# Felis catus PC4 and SFRS1-interacting protein (PSIP1)

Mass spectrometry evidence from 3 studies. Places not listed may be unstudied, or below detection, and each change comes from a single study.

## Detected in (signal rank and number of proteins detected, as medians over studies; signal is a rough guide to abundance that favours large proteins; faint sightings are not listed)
oocytes — rank 1100 of 3200 (1 study)
connective tissue — rank 1000 of 1800 (1 study)
renal cortex — rank 1500 of 2600 (1 study)